# Rattus norvegicus Tmtc3 – dolichyl-phosphate-mannose--protein mannosyltransferase

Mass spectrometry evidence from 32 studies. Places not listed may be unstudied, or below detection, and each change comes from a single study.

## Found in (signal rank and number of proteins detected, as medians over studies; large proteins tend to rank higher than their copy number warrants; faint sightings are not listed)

R28 cells	no. 240 of 4200 (1 study)
RCS cells	no. 1200 of 3400 (1 study)
lung	no. 2000 of 7600 (2 studies, 1700 to 2400)
cardiac fibroblasts	no. 1300 of 2800 (1 study)
primitive heart tube	no. 2100 of 7100 (1 study)
bone marrow mesenchymal stromal cells	no. 2200 of 7300 (1 study)
cultured neuronal cells	no. 2100 of 6300 (1 study)
prostate	no. 1700 of 3900 (1 study)
astrocytes	no. 1700 of 3700 (1 study)
atrial cardiomyocytes	no. 2000 of 4400 (1 study)
heart primordium	no. 2600 of 7200 (1 study)
cardiomyocytes	no. 2000 of 4200 (2 studies)
INS-1E cells	no. 3200 of 10000 (1 study)
submandibular gland	no. 2200 of 4700 (1 study)
glomerulus	no. 2700 of 6200 (1 study)
liver	no. 2400 of 4400 (4 studies, 2100 to 3100)
NR8383 cells	no. 3000 of 6000 (1 study)
neurointermediate lobe of pituitary	no. 3300 of 7400 (2 studies, 2800 to 3800)
kidney	no. 3300 of 7300 (3 studies, 3000 to 3700)
INS-1 cells	no. 2800 of 5000 (1 study)
PC12 cells	no. 2400 of 3600 (1 study)
heart	no. 3400 of 6500 (2 studies, 3300 to 3400)
kidney tubules	no. 3400 of 5900 (1 study)
left atrium	no. 3500 of 5600 (1 study)
left ventricle	no. 3400 of 5400 (1 study)
right atrium	no. 3600 of 5700 (1 study)
spinal cord	no. 4200 of 6900 (2 studies, 3600 to 4800)

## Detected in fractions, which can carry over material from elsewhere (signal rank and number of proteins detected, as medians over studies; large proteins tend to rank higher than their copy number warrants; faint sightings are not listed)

L6 myoblasts, membranes	no. 240 of 6200 (1 study)
INS-1E cells, membranes	no. 1500 of 9300 (1 study)

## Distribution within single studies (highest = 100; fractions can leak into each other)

angiotumoroids 100, microvascular fragment spheroids 89, tumor cell spheroids 48
fractions of INS-1E cells: membranes 100, whole 35, nucleus 25

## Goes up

angiotumoroid (tumor cells plus microvascular fragments) vs tumor cell spheroid, in angiotumoroids of primary rat breast tumor cells co-cultured with adipose-derived microvascular fragments in low-attachment culture vs spheroids of primary rat breast tumor cells grown in low-attachment culture: 2.1× (n=4)

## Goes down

thapsigargin 200 nM (24 h) vs untreated, in rat INS-1E insulinoma cells: 1.3× (n=2)
3 days of differentiation vs undifferentiated myoblasts, in membrane-enriched fraction of rat L6 myoblast cell line differentiated into myotubes: 1.4× (n=3)
7-day myotubes vs undifferentiated myoblasts, in membrane-enriched fraction of rat L6 myoblast cell line differentiated into myotubes: 1.9× (n=3)

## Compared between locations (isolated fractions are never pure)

cardiac fibroblasts vs cardiomyocytes, in Rattus norvegicus: 1.9× higher (n=3)
membrane fraction vs total lysate, in Rattus norvegicus INS-1E cells: 2.2× higher (n=3)